Title: BUD13 homolog (BUD13) in Homo sapiens (entries 1 to 220 of 440)

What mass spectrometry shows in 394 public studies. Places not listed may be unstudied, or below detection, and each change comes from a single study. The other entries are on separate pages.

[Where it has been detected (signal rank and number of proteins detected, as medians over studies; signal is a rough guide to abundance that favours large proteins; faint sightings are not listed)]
- head and neck squamous cell carcinoma tumor	rank 660 of 9200 (1 study)
- pluripotent stem cells	rank 630 of 5600 (1 study)
- HMy2.C1R cells	rank 910 of 7700 (1 study)
- AMO-1 cells	rank 1300 of 5300 (1 study)
- Flp-In T-REx 293 cells	rank 1800 of 8300 (1 study)
- K029A cells	rank 1600 of 6300 (1 study)
- soleus muscle	rank 1600 of 5800 (1 study)
- colon cancer cells	rank 1700 of 6100 (1 study)
- KBM-7 cells	rank 2000 of 7500 (1 study)
- CD4+ T cells	rank 2200 of 7700 (2 studies, 1400 to 3000)
- LP-1 cells	rank 2200 of 8100 (1 study)
- BLM cells	rank 2300 of 7700 (1 study)
- EBC-1 cells	rank 1800 of 5000 (2 studies, 1200 to 2500)
- LNCaP AI cells	rank 2200 of 6700 (1 study)
- NCI-H1975 cells	rank 2400 of 7900 (1 study)
- neural stem cells	rank 2500 of 8400 (2 studies, 1900 to 3000)
- prostate cancer cells	rank 2500 of 8400 (2 studies, 2100 to 2800)
- T-ALL cells	rank 2400 of 7500 (1 study)
- NCI-H660 cells	rank 2700 of 9500 (1 study)
- OV231 cells	rank 2400 of 7200 (1 study)
- OPM-2 cells	rank 2500 of 8100 (1 study)
- Caco-2 cells	rank 2400 of 7100 (2 studies, 1000 to 3900)
- mesenchymal stem cells	rank 2400 of 6800 (1 study)
- NALM-6 cells	rank 2600 of 8100 (1 study)
- KM12 cells	rank 2200 of 5500 (2 studies, 2100 to 2300)
- lymphoma cell lines	rank 2800 of 9100 (1 study)
- 1BR3-hTERT cells	rank 2500 of 7400 (1 study)
- JJN-3 cells	rank 2800 of 8400 (1 study)
- NCI-H929 cells	rank 2800 of 8500 (1 study)
- blastocyst	rank 2300 of 5800 (1 study)
- CD8+ CAR-T cells	rank 2400 of 6400 (1 study)
- RC-K8 cells	rank 2700 of 7800 (1 study)
- PSN1 cells	rank 2900 of 8900 (1 study)
- THP-1 cells	rank 2400 of 6100 (8 studies, middle half 1800 to 3500)
- H460 cells	rank 2500 of 6500 (1 study)
- Jurkat cells	rank 2700 of 7100 (10 studies, middle half 2400 to 3500)
- K562 cells	rank 2800 of 7200 (12 studies, middle half 2300 to 3500)
- SK-MEL-147 cells	rank 2900 of 8000 (1 study)
- PEO1 cells	rank 2600 of 6300 (1 study)
- SUM159PT cells	rank 2700 of 6800 (2 studies, 2100 to 3400)
- pancreatic cancer cells	rank 2600 of 6300 (3 studies, 2100 to 4100)
- iPSC-derived macrophages	rank 3200 of 9100 (1 study)
- BeWo b30 cells	rank 2100 of 4000 (1 study)
- CHME3 cells	rank 2100 of 3800 (1 study)
- thymus	rank 1900 of 3100 (1 study)
- OCI-Ly1 cells	rank 3000 of 7900 (1 study)
- cultured cancer cells	rank 3100 of 8300 (1 study)
- trophectoderm-like cells	rank 3200 of 8600 (1 study)
- iPSC-derived cardiomyocytes	rank 3600 of 11000 (1 study)
- U937 cells	rank 2900 of 6800 (2 studies, 2200 to 3500)
- 1321N1 cells	rank 3600 of 11000 (1 study)
- RKO cells	rank 2900 of 7100 (4 studies, 2200 to 4000)
- TIG-3 cells	rank 2800 of 6700 (1 study)
- LS180 cells	rank 3600 of 11000 (1 study)
- neural progenitor cells	rank 3000 of 7300 (3 studies, 1400 to 3800)
- N/TERT-1 keratinocytes	rank 2900 of 6900 (1 study)
- DU145 cells	rank 2800 of 6200 (2 studies, 2300 to 3300)
- cancer cell lines	rank 3000 of 6900 (2 studies, 2600 to 3400)
- iPSC-derived neural cells	rank 3200 of 8300 (1 study)
- iPSC-derived neuronal cells	rank 3100 of 7600 (1 study)
- HCT-15 cells	rank 2700 of 5900 (2 studies, 2400 to 3100)
- MM.1S cells	rank 2900 of 6400 (6 studies, 1900 to 4100)
- A2780 cells	rank 3200 of 7600 (2 studies, 2800 to 3500)
- embryoid bodies	rank 3100 of 7200 (1 study)
- fibroblasts	rank 3200 of 7600 (1 study)
- A431 cells	rank 3300 of 8000 (2 studies, 3100 to 3400)
- cerebral organoids	rank 3000 of 6800 (2 studies, 2200 to 3900)
- iPSC-derived neurons	rank 3100 of 6900 (5 studies, 1100 to 5700)
- MCF7 and T47D cells	rank 3200 of 7400 (1 study)
- SW480 cells	rank 3200 of 7400 (6 studies, 2300 to 4000)
- intermediate monocytes	rank 2400 of 4100 (1 study)
- A375 cells	rank 3100 of 6800 (7 studies, 1500 to 3600)
- AML cells	rank 2800 of 5700 (2 studies, 2500 to 3100)
- embryonic stem cells	rank 3100 of 7200 (5 studies, 1900 to 4900)
- OV81.2 cells	rank 3200 of 7200 (1 study)
- SK-N-BE(2) cells (Homo sapiens with Human alphaherpesvirus 3)	rank 2800 of 5600 (1 study)
- SW620 cells	rank 3100 of 6800 (3 studies, 2500 to 3700)
- HepG2 cells	rank 3300 of 7800 (12 studies, middle half 2700 to 4100)
- HLE-B3 cells	rank 2600 of 4600 (1 study)
- GP2d cells	rank 3000 of 6200 (1 study)
- HT-1080 cells	rank 3500 of 8500 (2 studies, 3400 to 3600)
- NCI-H292 cells	rank 2900 of 6000 (1 study)
- HAP1 cells	rank 3200 of 7100 (9 studies, middle half 2900 to 4200)
- MDA-MB-468 cells	rank 3100 of 6700 (3 studies, 2800 to 4600)
- medulloblastoma tumor	rank 3500 of 8300 (1 study)
- A549-ACE2 cells (Homo sapiens with Severe acute respiratory syndrome coronavirus 2)	rank 3100 of 6300 (1 study)
- MOLT-4 cells	rank 2900 of 5600 (2 studies, 2100 to 3600)
- BT-20 cells	rank 3500 of 8100 (1 study)
- stem cell-derived islets	rank 2600 of 4700 (1 study)
- OCI-AML3 cells	rank 2800 of 5200 (2 studies, 1900 to 3700)
- BE(2)-C cells	rank 3400 of 7400 (1 study)
- D283 Med cells	rank 3900 of 9600 (1 study)
- RPMI-8226 cells	rank 3100 of 6200 (2 studies, 2900 to 3300)
- T24 cells	rank 3500 of 7700 (2 studies, 3200 to 3800)
- T47D cells	rank 3200 of 6400 (2 studies)
- HaCaT cells	rank 3800 of 9000 (2 studies, 3700 to 3800)
- Ishikawa cells	rank 3300 of 6800 (1 study)
- SK-MEL-28 cells	rank 4200 of 11000 (1 study)
- induced pluripotent stem cells	rank 3600 of 7800 (12 studies, middle half 3300 to 4700)
- A549-ACE2 cells	rank 3200 of 6300 (1 study)
- mobilized peripheral blood CD34+ cells	rank 3700 of 8300 (1 study)
- MIA PaCa-2 cells	rank 3400 of 6800 (3 studies, 2800 to 3600)
- HEL92.1.7 cells	rank 3100 of 5800 (1 study)
- induced regulatory T cells	rank 2400 of 3500 (1 study)
- COR-L24 cells	rank 3800 of 8500 (1 study)
- giant cell tumor of bone cells	rank 3500 of 7000 (1 study)
- osteosarcoma cells	rank 3500 of 7100 (1 study)
- SU.86.86 cells	rank 3700 of 7900 (1 study)
- MFM223 and MDA-MB-231 cells	rank 3500 of 6900 (1 study)
- KG-1a cells	rank 3200 of 6000 (1 study)
- HMC3 cells	rank 3800 of 8100 (2 studies, 2500 to 5100)
- Merkel cell carcinoma xenograft tumor (Homo sapiens with Mus musculus)	rank 4400 of 11000 (1 study)
- BT-549 cells	rank 3600 of 7200 (2 studies)
- SK-N-BE(2) cells	rank 3400 of 6600 (2 studies, 2400 to 4400)
- MDA-MB-231 cells	rank 3400 of 6400 (14 studies, middle half 3100 to 3800)
- HEK293T cells (Homo sapiens with Severe acute respiratory syndrome coronavirus 2)	rank 3100 of 5200 (1 study)
- Huh7 cells (Homo sapiens with MERS coronavirus)	rank 3500 of 6900 (1 study)
- SNU-423 cells	rank 3500 of 6600 (1 study)
- NCI-H1568 cells	rank 3600 of 7200 (1 study)
- U2OS cells	rank 3900 of 8300 (4 studies, 2900 to 5900)
- Caco-2 cells (Homo sapiens with Severe acute respiratory syndrome coronavirus 2)	rank 3100 of 5200 (3 studies, 2800 to 3800)
- gastric cancer cell lines	rank 3700 of 7500 (1 study)
- HEK293T cells	rank 3700 of 7500 (14 studies, middle half 3100 to 4400)
- Hep3B2.1-7 cells	rank 3500 of 6600 (1 study)
- EGI-1 cells	rank 3300 of 5800 (1 study)
- HCT116 cells	rank 3600 of 6700 (15 studies, middle half 2900 to 4000)
- VL-17A cells	rank 3400 of 6100 (1 study)
- LM2 cells	rank 3700 of 7400 (1 study)
- KM12L4a cells	rank 3300 of 5600 (1 study)
- DKFZ-BT40 cells	rank 3300 of 5600 (1 study)
- NB4 cells	rank 3400 of 6000 (1 study)
- OCI-AML2 cells	rank 3200 of 5200 (2 studies, 2600 to 3800)
- 22Rv1 cells	rank 3600 of 6700 (3 studies, 2800 to 4000)
- OVCAR-8 cells	rank 3600 of 6600 (1 study)
- SEM cells	rank 4000 of 8100 (1 study)
- medulloblastoma	rank 3900 of 7700 (2 studies, 3400 to 4300)
- SK-MEL-2 cells	rank 3600 of 6600 (1 study)
- SH-SY5Y cells	rank 4100 of 8400 (9 studies, middle half 3400 to 4300)
- EA.hy926 cells	rank 3900 of 7900 (2 studies, 3300 to 4600)
- H441 cells	rank 3900 of 7700 (2 studies, 3800 to 4000)
- NB1 cells	rank 4100 of 8300 (2 studies, 3900 to 4300)
- hESC-derived organoids	rank 3800 of 7200 (1 study)
- colon organoids	rank 3800 of 7500 (1 study)
- OVCAR-3 cells	rank 4100 of 8700 (2 studies, 3100 to 5200)
- Kasumi-1 cells	rank 3000 of 4500 (1 study)
- DLD-1 cells	rank 4300 of 9300 (2 studies, 3900 to 4700)
- HT-29 cells	rank 4100 of 8300 (4 studies, 2200 to 4400)
- ME-1 cells	rank 3400 of 5800 (1 study)
- NCI-H2030 cells	rank 3500 of 6200 (1 study)
- leukemic stem/progenitor cells	rank 4000 of 7800 (1 study)
- T-REx-293 cells	rank 4200 of 8900 (1 study)
- KYSE-270 cells	rank 4100 of 8300 (1 study)
- MCF-7 cells	rank 4000 of 7500 (10 studies, middle half 3600 to 4600)
- A375R cells	rank 3400 of 5600 (1 study)
- MEG-01 cells	rank 3900 of 7300 (2 studies, 3500 to 4300)
- SaOS-2 cells	rank 3400 of 5400 (2 studies, 2000 to 4800)
- ovarian clear cell carcinoma cells	rank 3600 of 6100 (1 study)
- induced hepatocytes	rank 3500 of 5900 (1 study)
- TT cells	rank 4200 of 8100 (1 study)
- Huh7 cells	rank 4000 of 7500 (8 studies, middle half 3800 to 4400)
- iPSC-derived retinal pigment epithelium	rank 4000 of 7600 (1 study)
- HEK293 cells	rank 3900 of 7200 (21 studies, middle half 3200 to 4400)
- Panc-1 cells	rank 3800 of 6600 (5 studies, 2200 to 4500)
- A549 cells (Homo sapiens with Influenza A virus)	rank 4400 of 8800 (2 studies, 3700 to 5100)
- LS1034 cells	rank 4200 of 7900 (1 study)
- DKFZ-BT66 cells	rank 3600 of 5700 (1 study)
- induced neurons	rank 4200 of 7800 (2 studies, 1900 to 6500)
- bone marrow mesenchymal stem cells	rank 4000 of 7100 (1 study)
- U1 cells (Homo sapiens with Human immunodeficiency virus 1)	rank 3800 of 6400 (1 study)
- ARPE-19 cells	rank 4400 of 8300 (1 study)
- RCC4 cells	rank 3800 of 6300 (1 study)
- kidney endothelial cells	rank 4400 of 8500 (1 study)
- SW1463 cells	rank 4500 of 8600 (1 study)
- RS4;11 cells	rank 3700 of 5800 (1 study)
- SET-2 cells	rank 3800 of 5900 (1 study)
- osteoblasts	rank 4200 of 7100 (1 study)
- MV4-11 cells	rank 4200 of 7000 (4 studies, 2800 to 4700)
- HEK293 Flp-In cells	rank 4600 of 8400 (1 study)
- PC-3 cells	rank 4300 of 7500 (4 studies, 2500 to 4500)
- UM-UC-3 cells	rank 3600 of 5200 (1 study)
- lung adenocarcinoma cells	rank 4200 of 7100 (2 studies, 3200 to 5300)
- iPSC-derived microglia	rank 4100 of 6500 (1 study)
- DAOY cells	rank 4200 of 7000 (1 study)
- HL-60 cells	rank 3900 of 5900 (1 study)
- brain endothelial cells	rank 4700 of 8500 (1 study)
- PL-21 cells	rank 3900 of 5700 (1 study)
- AC16 cells	rank 4100 of 6500 (2 studies, 4000 to 4200)
- Calu-3 cells	rank 4400 of 7400 (2 studies, 4000 to 4800)
- LNCaP cells	rank 4100 of 6600 (3 studies, 3300 to 4100)
- EOL-1 cells	rank 3900 of 5900 (1 study)
- SNU-C5 cells	rank 4600 of 8000 (1 study)
- MCF10A cells	rank 4400 of 7200 (3 studies, 3100 to 5000)
- KM12SM cells	rank 4200 of 6700 (1 study)
- Ewing sarcoma cells	rank 4400 of 7300 (1 study)
- SNU-C5 cells (Homo sapiens with Escherichia coli)	rank 4900 of 9100 (1 study)
- HUVEC	rank 4900 of 8900 (2 studies, 4700 to 5000)
- foreskin fibroblasts	rank 4400 of 7200 (1 study)
- Huh7 cells (Homo sapiens with Severe acute respiratory syndrome coronavirus 2)	rank 4500 of 7600 (1 study)
- granulosa cells	rank 3900 of 5700 (1 study)
- UT-7 cells	rank 4000 of 5900 (1 study)
- lung endothelial cells	rank 4800 of 8500 (1 study)
- Mono-Mac-6 cells	rank 4000 of 6000 (1 study)
- OCI-AML5 cells	rank 4000 of 5900 (1 study)
- ovarian tumor	rank 5000 of 8900 (1 study)
- SIG-M5 cells	rank 4000 of 5800 (1 study)
- cancer-associated fibroblasts	rank 4300 of 6700 (2 studies, 3900 to 4700)
- MM6 cells	rank 4100 of 5900 (1 study)
- GSC456 glioblastoma stem cells	rank 4400 of 7000 (1 study)
- pancreas	rank 4200 of 6400 (1 study)
- VCaP cells	rank 4500 of 7100 (1 study)
- peripheral blood mononuclear cells	rank 4200 of 6100 (2 studies, 3900 to 4400)
- KG-1 cells	rank 4100 of 6000 (1 study)
- kidney tubular epithelial cells	rank 5100 of 9200 (1 study)
- LPS141 cells	rank 4400 of 6600 (1 study)
- 293T cells (Homo sapiens with Severe acute respiratory syndrome coronavirus 2)	rank 4700 of 7600 (1 study)
- TEX cells	rank 4400 of 6800 (1 study)
- SKM-1 cells	rank 4200 of 6000 (1 study)
- proximal tubular epithelial cells	rank 4300 of 6400 (1 study)
- 293T cells	rank 4700 of 7600 (1 study)
- umbilical vein endothelial cells	rank 4400 of 6700 (1 study)